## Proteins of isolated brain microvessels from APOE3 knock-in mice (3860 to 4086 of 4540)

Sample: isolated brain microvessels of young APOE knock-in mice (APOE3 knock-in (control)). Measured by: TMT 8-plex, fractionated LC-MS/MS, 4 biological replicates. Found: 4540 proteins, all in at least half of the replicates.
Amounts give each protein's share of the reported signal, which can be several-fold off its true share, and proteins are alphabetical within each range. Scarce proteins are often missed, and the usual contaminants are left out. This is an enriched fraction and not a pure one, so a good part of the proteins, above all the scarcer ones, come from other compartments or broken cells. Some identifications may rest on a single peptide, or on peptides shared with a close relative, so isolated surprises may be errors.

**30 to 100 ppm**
gene	description	usual location
Acad11	Acyl-CoA dehydrogenase family member 11	peroxisome and mitochondrion
Cog1	Conserved oligomeric Golgi complex subunit 1	Golgi
Dcps	m7GpppX diphosphatase	cytoplasm and nucleus
Fbxo2	F-box only protein 2	cytoplasm and microsome membrane
Hypk	Huntingtin-interacting protein K	nucleus and cytoplasm
Kbtbd11	Kelch repeat and BTB domain-containing protein 11	
Mospd1	Motile sperm domain-containing protein 1	endoplasmic reticulum and Golgi
Pde6d	Retinal rod rhodopsin-sensitive cGMP 3',5'-cyclic phosphodiesterase subunit delta	cytoplasm and cytosol
Serhl	Serine hydrolase-like protein	cytoplasm and perinuclear region
Syvn1	E3 ubiquitin-protein ligase synoviolin	
Timm22	Mitochondrial import inner membrane translocase subunit Tim22	mitochondrion

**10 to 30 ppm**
symbol	protein name	usual location
Abhd12	Lysophosphatidylserine lipase ABHD12	endoplasmic reticulum and mitochondrion
Abhd2	Monoacylglycerol lipase ABHD2	cell membrane and cytoplasmic vesicle
Acss1	Acetyl-coenzyme A synthetase 2-like, mitochondrial	mitochondrion
Acta1	Actin, alpha skeletal muscle	cytoplasm and cytoskeleton
Adgb	Androglobin	cell projection and cilium
AI597479	Ashwin	nucleus
Alg13	UDP-N-acetylglucosamine transferase subunit ALG13	endoplasmic reticulum
Amt	Aminomethyltransferase, mitochondrial	mitochondrion
Antkmt	Adenine nucleotide translocase lysine N-methyltransferase	mitochondrion
Aph1a	Gamma-secretase subunit APH-1A	endoplasmic reticulum and Golgi
Arhgap27	Rho GTPase-activating protein 27	cytoplasm and membrane
Arhgef25	Rho guanine nucleotide exchange factor 25	cytoplasm and myofibril
Arl3	ADP-ribosylation factor-like protein 3	Golgi and cytoplasm
Arl8a	ADP-ribosylation factor-like protein 8A	late endosome membrane and lysosome
Armc8	Armadillo repeat containing 8, isoform CRA_b	
Armh3	Armadillo-like helical domain-containing protein 3	Golgi and cytoplasm
Atg3	Ubiquitin-like-conjugating enzyme ATG3	cytoplasm
B3GNT2	N-acetyllactosaminide beta-1,3-N-acetylglucosaminyltransferase 2	Golgi
B9d2	B9 domain-containing protein 2	cytoplasm and cytoskeleton
Baiap2	Brain-specific angiogenesis inhibitor 1-associated protein 2	
Bcas3	Breast carcinoma-amplified sequence 3 homolog	
Bdh1	D-beta-hydroxybutyrate dehydrogenase, mitochondrial	mitochondrion
Bfar	Bifunctional apoptosis regulator	endoplasmic reticulum
Brk1	Protein BRICK1	cytoplasm and cytoskeleton
Bud31	Protein BUD31 homolog	nucleus
C1qtnf7	Complement C1q tumor necrosis factor-related protein 7	secreted
C2cd2l	Phospholipid transfer protein C2CD2L	endoplasmic reticulum and cell membrane
Ca2	Carbonic anhydrase 2	cytoplasm and cell membrane
Cactin	Splicing factor Cactin	nucleus and cytoplasm
Card10	Caspase recruitment domain-containing protein 10	
Cbln4	Cerebellin-4	secreted and synapse
Cd38	ADP-ribosyl cyclase/cyclic ADP-ribose hydrolase 1	membrane
Cd9	CD9 antigen	cell membrane and membrane
Cdc27	Cell division cycle 27 homolog (S. cerevisiae)	
Cdh6	Cadherin-6	cell membrane
Cdk12	Cyclin-dependent kinase 12	nucleus
Cdk4	Cyclin-dependent kinase 4	cytoplasm and nucleus
Cln6	Ceroid-lipofuscinosis, neuronal 6	
Csl	Citrate synthase	
Ctps1	CTP synthase 1	cytoplasm and cytosol
Ddx41	DEAD (Asp-Glu-Ala-Asp) box polypeptide 41	
Ddx52	Probable ATP-dependent RNA helicase DDX52	nucleus and nucleolus
Dhrs3	Short-chain dehydrogenase/reductase 3	membrane
Dhx38	DEAH (Asp-Glu-Ala-His) box polypeptide 38	
Dip2c	Disco-interacting protein 2 homolog C	
Dll4	Delta-like protein 4	cell membrane
Dynlt1	Dynein light chain Tctex-type 1	Golgi and cytoplasm
Ednra	Endothelin-1 receptor	cell membrane
Eefsec	Selenocysteine-specific elongation factor	cytoplasm and nucleus
Egfl8	Epidermal growth factor-like protein 8	secreted
Eif2ak2	Interferon-induced, double-stranded RNA-activated protein kinase	cytoplasm and nucleus
Elac2	Zinc phosphodiesterase ELAC protein 2	mitochondrion and nucleus
Elmod2	ELMO domain-containing protein 2	
Eml3	Echinoderm microtubule-associated protein-like 3	cytoplasm and cytoskeleton
Enpp5	Ectonucleotide pyrophosphatase/phosphodiesterase family member 5	secreted and membrane
Epha3	Ephrin type-A receptor 3	cell membrane and secreted
Fam107a	Actin-associated protein FAM107A	nucleus and cytoplasm
Fam118a	Protein FAM118A	membrane
Fasn	Fatty acid synthase	cytoplasm and melanosome
Fhl3	Four and a half LIM domains protein 3	
Foxc1	Forkhead box protein C1	nucleus
Fundc2	FUN14 domain-containing protein 2	mitochondrion and nucleus
Gabpa	GA-binding protein alpha chain	nucleus
Gadd45gip1	Large ribosomal subunit protein mL64	mitochondrion and nucleus
Galnt2	Polypeptide N-acetylgalactosaminyltransferase 2	Golgi and secreted
Gch1	GTP cyclohydrolase 1	cytoplasm and nucleus
Gigyf2	GRB10-interacting GYF protein 2	
Gipc3	PDZ domain-containing protein GIPC3	
Glrx	Glutaredoxin-1	cytoplasm
Gm43738	Uncharacterized protein	
Gpat2	Glycerol-3-phosphate acyltransferase 2, mitochondrial	mitochondrion
Grap	GRB2-related adapter protein	membrane and synapse
Gstm5	Glutathione S-transferase Mu 5	cytoplasm
Gstt1	Glutathione S-transferase theta-1	cytoplasm and nucleus
Gypc	Glycophorin-C	cell membrane
Heatr5a	HEAT repeat-containing protein 5A	
Igfbp7	Insulin-like growth factor-binding protein 7	
Igha	Immunoglobulin heavy constant alpha	
Ighv1-82	Immunoglobulin heavy variable 1-82	
Igsf8	Immunoglobulin superfamily member 8	cell membrane
Inmt	Indolethylamine N-methyltransferase	cytoplasm
Isoc2a	Isochorismatase domain-containing protein 2A	cytoplasm and nucleus
Itgb3	Integrin beta-3	cell membrane and cell projection
Jchain	Immunoglobulin J chain	secreted
Jmy	Junction-mediating and -regulatory protein	nucleus and cytoplasmic vesicle
Kank1	KN motif and ankyrin repeat domains 1	cytoplasm and cell cortex
Kctd5	BTB/POZ domain-containing protein KCTD5	cytoplasm and cytosol
Kdm1a	Lysine-specific histone demethylase 1A	
Kirrel1	Kin of IRRE-like protein 1	cell membrane
Kpna1	Importin subunit alpha-5	cytoplasm and nucleus
Lactb2	Endoribonuclease LACTB2	mitochondrion
Lyar	Cell growth-regulating nucleolar protein	nucleus and nucleolus
Lyrm4	LYR motif-containing protein 4	mitochondrion and nucleus
Maged1	Melanoma-associated antigen D1	nucleus and cytoplasm
Map3k5	Mitogen-activated protein kinase kinase kinase 5	cytoplasm and endoplasmic reticulum
Map6d1	MAP6 domain-containing protein 1	Golgi and cytoplasm
Map7	Ensconsin	cytoplasm and perinuclear region
Mapk15	Mitogen-activated protein kinase 15	cytoplasm and cytoskeleton
Mapkap1	Target of rapamycin complex 2 subunit MAPKAP1	cell membrane and endoplasmic reticulum
Mark4	MAP/microtubule affinity-regulating kinase 4	cytoplasm and cytoskeleton
Megf9	Multiple epidermal growth factor-like domains protein 9	membrane
Mob2	MOB kinase activator 2	nucleus and cytoplasm
Mrpl12	Large ribosomal subunit protein bL12m	mitochondrion
Mrpl30	Large ribosomal subunit protein uL30m	mitochondrion
Mrpl50	Large ribosomal subunit protein mL50	mitochondrion
Mtmr10	Myotubularin-related protein 10	
Myct1	Myc target protein 1	nucleus
Myo10	Unconventional myosin-X	cytoplasm and cytosol
Naa30	N-alpha-acetyltransferase 30	cytoplasm and nucleus
Naaa	N-acylethanolamine-hydrolyzing acid amidase	lysosome and membrane
Ncam1	Neural cell adhesion molecule 1	
Ncbp3	Nuclear cap-binding protein subunit 3	nucleus and cytoplasm
Nde1	Nuclear distribution protein nudE homolog 1	cytoplasm and cytoskeleton
Ndufaf6	NADH dehydrogenase (ubiquinone) complex I, assembly factor 6	mitochondrion
Ndufb1	NADH dehydrogenase [ubiquinone] 1 beta subcomplex subunit 1	mitochondrion
Ndufb7	NADH dehydrogenase [ubiquinone] 1 beta subcomplex subunit 7	mitochondrion
Ndufb8	NADH dehydrogenase [ubiquinone] 1 beta subcomplex subunit 8, mitochondrial	mitochondrion
Nit1	Deaminated glutathione amidase	mitochondrion and cytoplasm
Nosip	Nitric oxide synthase-interacting protein	cytoplasm and nucleus
Nradd	Death domain-containing membrane protein NRADD	cell membrane and nucleus
Nsdhl	Sterol-4-alpha-carboxylate 3-dehydrogenase, decarboxylating	endoplasmic reticulum and lipid droplet
Ntrk2	BDNF/NT-3 growth factors receptor	cell membrane and endosome membrane
Nudt19	Acyl-coenzyme A diphosphatase NUDT19	peroxisome
Oard1	ADP-ribose glycohydrolase OARD1	nucleus and nucleoplasm
P4ha1	Prolyl 4-hydroxylase subunit alpha-1	endoplasmic reticulum
Pcm1	Pericentriolar material 1 protein	cytoplasm and cytoskeleton
Phf1	PHD finger protein 1	nucleus and cytoplasm
Pip4k2b	Phosphatidylinositol 5-phosphate 4-kinase type-2 beta	endoplasmic reticulum and cell membrane
Plekha5	Pleckstrin homology domain-containing, family A member 5	
Plscr3	Phospholipid scramblase 3	mitochondrion and nucleus
Polr1c	DNA-directed RNA polymerases I and III subunit RPAC1	
Polr1d	DNA-directed RNA polymerases I and III subunit RPAC2	
Polr3a	DNA-directed RNA polymerase subunit	
Pon3	Serum paraoxonase/lactonase 3	secreted and extracellular space
Pop4	Ribonuclease P protein subunit p29	nucleus and nucleolus
Ppp1r13b	Apoptosis-stimulating of p53 protein 1	cytoplasm and nucleus
Ppp1r2	Protein phosphatase inhibitor 2	
Ppp1r9b	Neurabin-2	cytoplasm and cytoskeleton
Ppp2r5b	Serine/threonine-protein phosphatase 2A 56 kDa regulatory subunit beta isoform	cytoplasm
Ppp5c	Serine/threonine-protein phosphatase 5	nucleus and cytoplasm
Ppp6r1	Serine/threonine-protein phosphatase 6 regulatory subunit 1	cytoplasm
Prep	Prolyl endopeptidase	cytoplasm
Prkaa1	5'-AMP-activated protein kinase catalytic subunit alpha-1	cytoplasm and nucleus
Psmb10	Proteasome subunit beta type-10	cytoplasm and nucleus
Psmb6	Proteasome subunit beta type-6	cytoplasm and nucleus
Ptgs1	Prostaglandin G/H synthase 1	microsome membrane and endoplasmic reticulum
Ptpa	Serine/threonine-protein phosphatase 2A activator	cytoplasm and nucleus
Rbm19	Probable RNA-binding protein 19	nucleus and nucleolus
Rcor3	REST corepressor 3	
Rdh11	Retinol dehydrogenase 11	endoplasmic reticulum
Retreg3	Reticulophagy regulator 3	endoplasmic reticulum
Rfc5	Replication factor C subunit 5	nucleus
Rftn1	Raftlin	cell membrane and cytoplasm
Rhod	Ras homolog gene family, member D, isoform CRA_b	
Rmdn1	Regulator of microtubule dynamics protein 1	cytoplasm and cytoskeleton
Rps21	Small ribosomal subunit protein eS21	cytoplasm and cytosol
Rps5	Small ribosomal subunit protein uS7	cytoplasm and nucleus
Rtn1	Reticulon-1	endoplasmic reticulum and Golgi
Runx1t1	Protein CBFA2T1	
S100a16	Protein S100-A16	nucleus and nucleolus
Scai	Protein SCAI	membrane and nucleus
Scube1	Signal peptide, CUB and EGF-like domain-containing protein 1	secreted and cell membrane
Sephs1	Selenide, water dikinase 1	cell membrane and nucleus
Serpini1	Neuroserpin	secreted and cytoplasmic vesicle
Sgta	Small glutamine-rich tetratricopeptide repeat-containing protein alpha	cytoplasm and nucleus
Shc1	SHC-transforming protein 1	cytoplasm and cell junction
Shroom1	Protein Shroom1	cytoplasm and cytoskeleton
Slc35b2	Adenosine 3'-phospho 5'-phosphosulfate transporter 1	Golgi
Slc38a9	Neutral amino acid transporter 9	lysosome and late endosome membrane
Slc4a2	Anion exchange protein 2	apical cell membrane and basolateral cell membrane
Slc6a8	Sodium- and chloride-dependent creatine transporter 1	cell membrane and apical cell membrane
Smarcad1	SWI/SNF-related matrix-associated actin-dependent regulator of chromatin subfamily A containing DEAD/H box 1	nucleus and chromosome
Snx7	Sorting nexin-7	early endosome membrane
Ssbp3	Single-stranded DNA-binding protein 3	nucleus
Stag1	Cohesin subunit SA-1	nucleus and chromosome
Stim2	Stromal interaction molecule 2	endoplasmic reticulum
Stxbp5	Syntaxin-binding protein 5	cytoplasm and cell membrane
Syngr1	Synaptogyrin-1	cytoplasmic vesicle and secretory vesicle
Taco1	Translational activator of cytochrome c oxidase 1	mitochondrion
Taf12	Transcription initiation factor TFIID subunit 12	
Taz	Tafazzin	
Tbc1d15	TBC1 domain family member 15	cytoplasm
Terf2ip	Telomeric repeat-binding factor 2-interacting protein 1	nucleus and cytoplasm
Them4	Acyl-coenzyme A thioesterase THEM4	cell membrane and cell projection
Timm13	Mitochondrial import inner membrane translocase subunit Tim13	mitochondrion
Timmdc1	Complex I assembly factor TIMMDC1, mitochondrial	mitochondrion
Tmbim1	Protein lifeguard 3	
Tmcc1	Transmembrane and coiled-coil domains protein 1	
Tmem204	Transmembrane protein 204	cell junction and adherens junction
Tmod1	Tropomodulin-1	cytoplasm and cytoskeleton
Tmx4	Thioredoxin-related transmembrane protein 4	nucleus and endoplasmic reticulum
Trim3	Tripartite motif-containing protein 3	
Trim32	E3 ubiquitin-protein ligase TRIM32	cytoplasm
Trnt1	CCA tRNA nucleotidyltransferase 1, mitochondrial	mitochondrion and cytoplasm
Trpm4	Transient receptor potential cation channel subfamily M member 4	cell membrane and endoplasmic reticulum
Ttc1	Tetratricopeptide repeat protein 1	
Tubb4a	Tubulin beta-4A chain	cytoplasm and cytoskeleton
Txnl4a	Thioredoxin-like protein 4A	nucleus
U2af1	Splicing factor U2AF 35 kDa subunit	nucleus
Ubap2	Ubiquitin-associated protein 2	nucleus and chromosome
Ube2h	Ubiquitin-conjugating enzyme E2 H	
Ube2l3	Ubiquitin-conjugating enzyme E2 L3	nucleus and cytoplasm
Ube4b	Ubiquitin conjugation factor E4 B	cytoplasm and nucleus
Ushbp1	Harmonin-binding protein USHBP1	
Usp47	Ubiquitin carboxyl-terminal hydrolase 47	cytoplasm
Vamp4	Vesicle-associated membrane protein 4	
Vhl	von Hippel-Lindau disease tumor suppressor	cytoplasm and cell membrane
Vipas39	Spermatogenesis-defective protein 39 homolog	cytoplasm and cytoplasmic vesicle
Vps18	Vacuolar protein sorting-associated protein 18 homolog	late endosome membrane and lysosome
Vti1a	Vesicle transport through interaction with t-SNAREs homolog 1A	Golgi
Washc1	WASH complex subunit 1	early endosome membrane and recycling endosome membrane
Wdr12	Ribosome biogenesis protein WDR12	nucleus and nucleolus
Wdr45	WD repeat domain phosphoinositide-interacting protein 4	
Wdr48	WD repeat-containing protein 48	nucleus and cytoplasm
Yme1l1	ATP-dependent zinc metalloprotease YME1L1	mitochondrion
Znf385a	Zinc finger protein 385A	cytoplasm and nucleus